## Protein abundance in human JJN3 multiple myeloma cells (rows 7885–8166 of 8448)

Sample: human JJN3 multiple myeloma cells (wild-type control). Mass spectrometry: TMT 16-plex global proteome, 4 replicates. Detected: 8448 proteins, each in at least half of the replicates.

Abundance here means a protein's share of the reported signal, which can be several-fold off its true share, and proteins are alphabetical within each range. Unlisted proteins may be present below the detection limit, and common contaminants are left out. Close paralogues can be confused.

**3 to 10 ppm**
* ABCA1
* ABHD13
* ABITRAM
* ABLIM2
* ABTB2
* ACTMAP
* ACY3
* AKAP6
* ALDH8A1
* ALG14
* ALG8
* AMD1
* AMDHD1
* ANAPC15
* ANKRD22
* ANKRD39
* APLF
* APOBR
* ARHGAP23
* ARHGAP26
* ARHGAP42
* ARL5A
* ARMC9
* ARPC1A
* ASXL1
* B3GLCT
* BCL2
* BLOC1S6
* BNIP3L
* BRI3
* BTBD7
* C6orf136
* C6orf89
* C9orf72
* CA10
* CA5B
* CARD19
* CAV1
* CBR3
* CCDC149
* CCDC167
* CCND1
* CCNDBP1
* CCNE1
* CCSAP
* CD28
* CD58
* CDC42EP3
* CDC6
* CDIP1
* CDK2AP1/CDK2AP2
* CEP63
* CITED2
* CLEC2B
* CMTM6
* COX20
* CSRNP2
* CTAG2
* DALRD3
* DAPK1
* DENND1C
* DHDDS
* DHRS2
* DHX32
* DMWD
* DNAL1
* DPF1
* DUSP5
* EEF1AKMT2
* EID2
* EIF4E3
* EXO1
* EXT1
* FAM219B
* FAM222B
* FAM241B
* FAM43A
* FAN1
* FBXO44
* FICD
* FOSL2
* FRY
* FUOM
* FUT11
* GDE1
* GGPS1
* GIMAP2
* GNAI1
* GNG12
* GOLGA1
* GPR155
* GPR180
* GSKIP
* GTF2A2
* GYPC/CNTNAP2
* H1-6
* HAGHL
* HAL
* HERC3
* HNRNPA1L2
* ID2
* IER2
* IFIT1
* IFT46
* IGFALS
* IL6R
* INIP
* IRAK2
* ITGA3
* JADE3
* JAM3
* KAT2B
* KBTBD7/KBTBD6
* KCNN4
* KIAA1586
* KIF24
* KMT5B
* LAIR1
* LAMA5
* LCORL
* LDHD
* LMO4
* LPCAT2
* LRP6
* LRRC75A
* LRRN1
* LSM3
* MAGI1
* MAST4
* MET
* MFSD12
* MICA
* MPDU1
* MPND
* MPP7
* MRPS14
* MSANTD2
* MSL3B
* MTF1
* NAGS
* NDFIP1
* NDUFC1
* NEDD8
* NIPSNAP3B
* NMRK1
* NOCT
* NPDC1
* NPW
* NRBF2
* NRIP1
* NTAQ1
* OAF
* OIP5
* OIT3
* OSBPL5
* OSTC
* P3H3
* PABPC4L
* PDZD11
* PEX26
* PEX5L
* PFN3
* PIGA
* PIM2
* PKD2
* PLAG1
* POLQ
* POMZP3
* POP7
* PPP1R12B
* PPP1R15B
* PRAF2
* PRDM11
* PRIMPOL
* PRKCZ
* PRKX/PRKY
* PTPN18
* PWWP2B
* RBM41
* RC3H2
* RELN
* RESF1
* RGL2/RALGDS
* RGS12
* RHOF
* RIGI
* RITA1
* RNASEH1
* RNF187
* RUFY2
* RXYLT1
* SAP30L
* SCN9A
* SELENOT
* SESTD1
* SH2D2A
* SLC25A29
* SLC25A35
* SLC25A42
* SLC30A5
* SLF2
* SLX4IP
* SMIM26
* SMUG1
* SNX13
* SORBS1
* SOX4
* SPOP
* SREK1IP1
* SRSF8
* SSX2IP
* ST6GALNAC4
* STAMBPL1
* STARD3
* STARD3NL
* STK36
* SULT1A1
* TAF11
* TANGO2
* TAS1R3
* TBC1D12
* TBC1D22B
* TESK2
* TMBIM1
* TMCO6
* TMEM134
* TMEM154
* TMEM19
* TMEM50B
* TMPPE
* TNIP2
* TNS1
* TP53INP2
* TPD52L1
* TPPP
* TRAF3IP2
* TRAPPC14
* TRAPPC5
* TRIM62
* TRIM68
* TSHZ1
* TSPAN9
* TVP23B/TVP23C
* TXNRD3
* ULK1
* UPP2
* UQCC6
* USP21
* USP45
* USP6NL
* VCPKMT
* VHL
* WASF1
* WNT10B
* YIF1A
* YIPF2
* ZBTB3
* ZBTB37
* ZBTB44
* ZCCHC2
* ZDHHC3
* ZDHHC8
* ZDHHC9
* ZHX1-C8orf76/C8orf76
* ZMAT3
* ZMYM1
* ZMYM5
* ZNF236
* ZNF250
* ZNF277
* ZNF354A
* ZNF383
* ZNF446
* ZNF532
* ZNF566
* ZNF589
* ZNF689
* ZNF764/ZNF747
* ZNF839
* ZRSR2P1
* ZSCAN21
* ZSCAN29